## Ggnbp2 (Gametogenetin-binding protein 2), Mus musculus [Q5SV77]

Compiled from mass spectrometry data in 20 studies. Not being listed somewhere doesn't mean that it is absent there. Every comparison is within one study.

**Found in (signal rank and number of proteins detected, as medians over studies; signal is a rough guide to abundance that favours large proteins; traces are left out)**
- colon (Mus musculus with Citrobacter rodentium): #600 of 4700 (1 study)
- round spermatids: #2500 of 6100 (2 studies, 2100 to 2900)
- activated CD4+ T cells: #2400 of 4800 (1 study)
- E0771 cells: #3800 of 6000 (1 study)
- B cells: #4300 of 7500 (1 study)
- CD8+ T cells: #4600 of 7900 (1 study)
- testis: #4400 of 7200 (4 studies, 3100 to 4900)
- liver: #4500 of 6600 (1 study)
- spermatocytes: #4800 of 7000 (1 study)
- spermatogonia: #4900 of 7300 (1 study)
- embryonic fibroblasts: #5400 of 8400 (2 studies, 5300 to 5500)
- blood progenitor cells: #5700 of 8300 (1 study)

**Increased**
- CD19+ B cells sorted from lymph nodes of adult C57BL/6 mice; LPS and IL-4 (24 h) vs naive: 14x (n=3)
- B cells purified from lymph nodes of adult C57BL/6 mice; anti-CD40 + IL-4 (40 h) vs naive: 19x (n=3)
- B cells purified from lymph nodes of adult C57BL/6 mice; anti-IgM (40 h) vs naive: 5.1x (n=3)
- B cells purified from lymph nodes of adult C57BL/6 mice; anti-IgM + anti-CD40 (40 h) vs naive: 9.3x (n=3)
- B cells purified from lymph nodes of adult C57BL/6 mice; anti-IgM + anti-CD40 + IL-4 (40 h) vs naive: 19x (n=3)
- B cells purified from lymph nodes of adult C57BL/6 mice; anti-IgM + IL-4 (40 h) vs naive: 15x (n=3)
- CD8+ T cells from wild-type mice; CD3/CD28 stimulation for 48 h vs not stimulated, Foxk1 knockout: 2.4x (n=4)
- mouse Hepa1-6 hepatoma cells; 6-AN/Cys@ZIF-8 (24 h) vs untreated: 2.1x (n=4)
- liver of adult male CD2F1 mice; C26 tumour-bearing cachexia vs PBS control, both vehicle-treated: quantified only in cachexia vehicle (n=4)
- RAW264.7-Dox-Cas9 mouse macrophage cells with Cas9 induced by doxycycline; Psmb7 knockout vs ROSA control knockout, untreated: 2.2x (n=3)
- RAW264.7-Dox-Cas9 mouse macrophage cells with Cas9 induced by doxycycline; Psmb7 knockout vs ROSA control knockout, both stimulated with LPS: 2.6x (n=3)

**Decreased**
- mouse embryonic fibroblasts with wild-type eIF2α (S/S); 200 nM halofuginone (5 h) vs untreated, in eIF2α S/S cells: 1.6x (n=2)
- mouse embryonic fibroblasts with non-phosphorylatable eIF2α (S51A, A/A); 200 nM halofuginone (5 h) vs untreated, in eIF2α A/A cells: 1.9x (n=2)